PRKAR2A (cAMP-dependent protein kinase type II-alpha regulatory subunit) in Sus scrofa [A0A287AEK2]

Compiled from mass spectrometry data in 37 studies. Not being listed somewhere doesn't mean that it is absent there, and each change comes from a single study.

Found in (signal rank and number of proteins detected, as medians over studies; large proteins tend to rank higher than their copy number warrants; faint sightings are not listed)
• sperm [#52 of 1500 (2 studies, 47 to 58)]
• sperm [#59 of 1700 (1 study)]
• left ventricle [#170 of 5000 (1 study)]
• right ventricle [#180 of 5000 (1 study)]
• right atrium [#210 of 5200 (1 study)]
• left atrium [#220 of 5200 (1 study)]
• cerebral cortex [#490 of 4600 (1 study)]
• heart left ventricle [#360 of 2400 (2 studies, 270 to 460)]
• lung lower lobe [#450 of 3200 (1 study)]
• skeletal muscle [#370 of 1900 (2 studies, 360 to 380)]
• IPEC-J2 cells [#410 of 2000 (1 study)]
• lung upper lobe [#500 of 2900 (1 study)]
• IPEC-J2 cells (Sus scrofa with Salmonella enterica) [#450 of 2100 (1 study)]
• caudate nucleus [#710 of 5100 (1 study)]
• heart [#370 of 1400 (1 study)]
• endometrium [#730 of 5100 (1 study)]
• heart [#500 of 2400 (1 study)]
• lung [#560 of 2800 (2 studies, 300 to 820)]
• longissimus dorsi muscle [#790 of 5100 (1 study)]
• jejunum (Sus scrofa domesticus with Porcine epidemic diarrhea virus) [#410 of 1300 (1 study)]
• fermented sausage (Sus scrofa with Lactococcus lactis) [#510 of 1900 (1 study)]
• jejunum [#430 of 1300 (1 study)]
• lung [#770 of 4200 (2 studies, 510 to 1000)]
• pituitary gland [#990 of 6400 (1 study)]
• airway leukocytes [#680 of 2400 (1 study)]
• breast [#670 of 2200 (1 study)]
• ileum [#840 of 3300 (1 study)]
• kidney [#860 of 3300 (1 study)]
• cecum [#910 of 3500 (1 study)]
• granulosa cells [#940 of 3700 (2 studies, 550 to 1300)]
• artery [#730 of 2100 (1 study)]
• pancreas [#1300 of 6500 (2 studies, 1300 to 1400)]
• glomerulus [#660 of 1400 (1 study)]
• distal colon [#1000 of 3200 (1 study)]
• anterior pituitary cells [#1500 of 6400 (1 study)]
• jejunum [#1200 of 3500 (1 study)]
• liver [#1300 of 3700 (2 studies)]
• stomach fundus [#1100 of 2400 (1 study)]
• stomach pylorus [#1200 of 3000 (1 study)]
• pancreatic ductal organoids [#2100 of 8300 (1 study)]
• peripheral blood mononuclear cells [#1300 of 2800 (1 study)]
• vocal fold [#1100 of 1600 (1 study)]
• duodenum [#2100 of 3500 (1 study)]

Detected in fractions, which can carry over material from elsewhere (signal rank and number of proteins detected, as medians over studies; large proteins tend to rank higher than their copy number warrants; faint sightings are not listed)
• gastric parietal cells, tubulovesicles [#320 of 2400 (1 study)]
• gastric parietal cells, stimulation-associated vesicles [#350 of 2400 (1 study)]
• kidney, cytosol [#320 of 1600 (1 study)]

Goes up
• 6 months vs 0 months old, large-body Lijiang pigs, in longissimus dorsi muscle of large-body Lijiang pigs: 1.6× (n=3)
• 6 months vs 0 months old, small-body Lijiang pigs, in longissimus dorsi muscle of small-body Lijiang pigs: 2× (n=3)